PE 22:6_16:0

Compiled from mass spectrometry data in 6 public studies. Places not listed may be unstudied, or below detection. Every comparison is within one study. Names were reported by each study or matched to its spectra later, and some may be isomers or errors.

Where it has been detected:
  CD8+ T cells (Mus musculus) [2 studies]
  U2OS cells (Homo sapiens) [1 study]
  liver (Macaca fascicularis) [1 study]
  blood serum (Macaca fascicularis) [1 study]
  hepatic portal vein serum (Macaca fascicularis) [1 study]
  lung (Mus musculus) [1 study]
  lung (Mus musculus with Mycobacterium tuberculosis) [1 study]
  blood plasma (Rattus norvegicus) [1 study]

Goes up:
  phosphoethanolamine (1 day) vs control medium, in activated OT-I CD8+ T cells from mice expanded in culture: 2.7x (n=5)
  phosphoethanolamine (3 days) vs control medium, in activated OT-I CD8+ T cells from mice expanded in culture: 1.7x (n=5)
  phosphoethanolamine (5 days) vs control medium, in activated OT-I CD8+ T cells from mice expanded in culture: 1.5x (n=5)
  12 weeks after Mycobacterium tuberculosis infection vs uninfected, in lung of adult female BALB/c mice: 2.1x (n=5)

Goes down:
  after meal vs before meal, high-fat diet, in blood plasma of rats fed a high-fat diet: 1.5x (n=10)
  high-fat diet vs low-fat control diet, after meal, in blood plasma of rats fed a high-fat diet vs blood plasma of rats fed a low-fat control diet: 1.5x (n=10)